## Arhgap22 Rho GTPase-activating protein 22, Mus musculus

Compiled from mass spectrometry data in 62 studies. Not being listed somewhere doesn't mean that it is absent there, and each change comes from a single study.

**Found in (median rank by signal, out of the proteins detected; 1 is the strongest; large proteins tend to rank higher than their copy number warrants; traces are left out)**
muscle stem cells [no. 370 of 6900 (1 study)]
hepatoma cells [no. 1900 of 8600 (1 study)]
cortical astrocytes [no. 1800 of 6500 (1 study)]
C2C12 cells [no. 2000 of 7200 (1 study)]
LLC cells [no. 1800 of 5500 (1 study)]
cultured microglia [no. 2200 of 7000 (1 study)]
N9 microglia [no. 2200 of 6300 (1 study)]
primary myoblasts [no. 2200 of 5000 (2 studies, 1800 to 2500)]
microglia [no. 2400 of 6300 (7 studies, 1900 to 4200)]
Hepa 1-6 cells [no. 2800 of 7800 (1 study)]
bone marrow-derived macrophages [no. 2700 of 6300 (6 studies, 1900 to 3000)]
NIH-3T3 cells [no. 3000 of 6800 (3 studies, 980 to 3300)]
cortical neurons [no. 3200 of 6900 (1 study)]
preosteoclasts [no. 3000 of 5600 (1 study)]
Hoxb8-derived macrophages [no. 2900 of 5100 (2 studies, 2500 to 3200)]
C2C12 myotubes [no. 3000 of 5300 (2 studies, 2400 to 3600)]
stomach [no. 3500 of 7400 (2 studies, 3500 to 3600)]
nucleus pulposus [no. 2700 of 4300 (1 study)]
immortalized bone marrow-derived macrophages [no. 3100 of 5400 (2 studies, 2800 to 3400)]
subcutaneous white adipose tissue [no. 3700 of 7100 (2 studies, 3300 to 4200)]
gonadal white adipocytes [no. 3900 of 7600 (1 study)]
IMG microglial cells [no. 4000 of 7700 (2 studies, 3800 to 4200)]
kidney tubules [no. 3500 of 6100 (2 studies, 3200 to 3900)]
ML-1 cells [no. 3800 of 7000 (1 study)]
J774A.1 cells [no. 4000 of 5900 (1 study)]
MH22a cells [no. 4200 of 6300 (1 study)]
NSC-34 cells [no. 4200 of 6300 (1 study)]
large intestine [no. 4500 of 7300 (1 study)]
pancreatic cancer cells [no. 4800 of 7100 (1 study)]
embryonic fibroblasts [no. 5400 of 8900 (2 studies, 5100 to 5700)]
spinal cord macrophages [no. 5400 of 8400 (1 study)]
lung [no. 5900 of 9100 (3 studies, 3100 to 6400)]
striatum [no. 5900 of 8800 (1 study)]

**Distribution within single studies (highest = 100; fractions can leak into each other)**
cultured microglia 100, microglia 29, BV-2 cells 5
subcutaneous white adipose tissue 100, lung 88, stomach 81, large intestine 56, down to spleen 34
olfactory bulb 100, tectum 28, striatum 24, frontal cortex 21, down to cerebellum 9

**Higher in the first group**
cytoplasmic fraction of bone marrow cells from INR leukemic mice co-cultured with bone marrow endothelial cells | Compound 27 Elovl1 inhibitor (5 days) vs vehicle | 3.6x (n=3)
membrane fraction of bone marrow cells from INR leukemic mice co-cultured with bone marrow endothelial cells | Compound 27 Elovl1 inhibitor (7 days) vs vehicle | 2.2x (n=3)
mouse EPP2 pancreatic cancer cells with doxycycline-induced Cas9 | Ctu1 knockout vs control, both with 50 nM rapamycin | 1.6x (n=5)
mouse EPP2 pancreatic cancer cells with doxycycline-induced Cas9 | Elp3 knockout vs control, both with 50 nM rapamycin | 1.5x (n=5)
MutuDC dendritic cell line from mouse | CpG vs mock | 3.9x (n=3)
NIH3T3 mouse fibroblast stable clones expressing human Erk1 | Erk1 R84S vs wild-type Erk1, day 3 | 3x (n=3)
NIH3T3 mouse fibroblast stable clones expressing human Erk1 | Erk1 R84H vs wild-type Erk1, day 3 | 5.1x (n=3)

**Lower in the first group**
decellularized extracellular matrix of colon from mice | DSS colitis day 80 vs healthy | 2.1x (n=5)
cultured dorsal root ganglion explants of adult wild-type mice | oxaliplatin (50 uM, 48 h) vs vehicle | 1.6x (n=4)
CD11b-positive microglia isolated from cerebrum of mice | APP NL-G-F knock-in vs wild type, 12 months old | 1.6x (n=3)

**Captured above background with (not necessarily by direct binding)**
streptavidin pull-downs of biotinylated proteins from mouse im-PSC-C2 pancreatic fibroblasts | BirA*-ILK proximity labelling vs BirA* control | quantified only in ILK bait (n=3)
streptavidin pull-downs of biotinylated proteins from mouse im-PSC-C2 pancreatic fibroblasts | BirA*-PINCH proximity labelling vs BirA* control | quantified only in PINCH bait (n=3)
streptavidin pull-downs of biotinylated proteins from mouse im-PSC-C2 pancreatic fibroblasts | BirA*-α-parvin proximity labelling vs BirA* control | quantified only in α-Parvin bait (n=3)

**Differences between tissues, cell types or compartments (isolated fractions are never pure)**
Mus musculus | cranial vs spinal motor neurons, both untreated at 0 h | 2.7x higher (n=2)

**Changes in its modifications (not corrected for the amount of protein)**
S22 phosphorylation (Q8BL80): mouse NMuMG mammary epithelial cells stably expressing the indicated construct | Fgfr2 lacking exon 18 overexpression vs GFP | 1.9x higher (n=4)
S22 phosphorylation (Q8BL80): mouse NMuMG mammary epithelial cells stably expressing the indicated construct | Fgfr2 lacking exon 18 vs full-length Fgfr2 | 1.6x higher (n=4)
S387 phosphorylation (Q8BL80): mouse 3T3-L1 adipocytes differentiated in culture | dexamethasone vs untreated, both insulin-stimulated | 2x lower (n=4)
S387 phosphorylation (Q8BL80): quiescent primary lung fibroblasts from mice, grown to confluence in culture | 32 °C vs 37 °C, both in 350 mOsm/l medium | 1.6x lower (n=2)
S387 phosphorylation (Q8BL80): mouse NMuMG mammary epithelial cells stably expressing the indicated construct | Fgfr2 lacking exon 18 overexpression vs GFP | 1.8x higher (n=4)
S387 phosphorylation (Q8BL80): mouse NMuMG mammary epithelial cells stably expressing the indicated construct | Fgfr2 lacking exon 18 vs full-length Fgfr2 | 1.9x higher (n=4)
S397 phosphorylation (Q8BL80): mouse 3T3-L1 adipocytes differentiated in culture | insulin (100 nM, 10 min) vs no insulin, in control cells | 11x higher (n=6)
S397 phosphorylation (Q8BL80): mouse 3T3-L1 adipocytes differentiated in culture | insulin (100 nM, 10 min) vs no insulin, in chronic insulin-treated cells | 7.4x higher (n=4)
S397 phosphorylation (Q8BL80): mouse 3T3-L1 adipocytes differentiated in culture | insulin (100 nM, 10 min) vs no insulin, in dexamethasone-treated cells | quantified only in dex insulin (n=4)
S397 phosphorylation (Q8BL80): mouse 3T3-L1 adipocytes differentiated in culture | insulin (100 nM, 10 min) vs no insulin, in antimycin A-treated cells | 12x higher (n=4)
S397 phosphorylation (Q8BL80): mouse 3T3-L1 adipocytes differentiated in culture | dexamethasone vs untreated, both insulin-stimulated | 2.6x lower (n=4)
S397 phosphorylation (Q8BL80): ULK1/ULK2 double knockout mouse embryonic fibroblasts | HBSS starvation (1 h) vs fed DMEM, in ULK1-re-expressing cells | 2.5x lower (n=5)
S397 phosphorylation (Q8BL80): mouse embryonic stem cells grown in SILAC medium | etoposide (0.5 µM, 4 h) vs untreated | 2x higher (n=2)
S397 phosphorylation (Q8BL80): mouse NIH3T3 cell clones stably expressing human Erk1 | day 3 vs day 1 after plating, Erk1 R84H | 1.7x lower (n=3)
S424 phosphorylation (Q8BL80): quiescent primary lung fibroblasts from mice, grown to confluence in culture | 32 °C vs 37 °C, both in 350 mOsm/l medium | 1.6x lower (n=2)
S424 phosphorylation (Q8BL80): mouse NMuMG mammary epithelial cells stably expressing the indicated construct | Fgfr2 lacking exon 18 overexpression vs GFP | 1.6x higher (n=4)
T423 phosphorylation (Q8BL80): mouse NMuMG mammary epithelial cells stably expressing the indicated construct | Fgfr2 lacking exon 18 overexpression vs GFP | 1.7x higher (n=4)
T423 phosphorylation (Q8BL80): mouse NMuMG mammary epithelial cells stably expressing the indicated construct | Fgfr2 lacking exon 18 vs full-length Fgfr2 | 1.5x higher (n=4)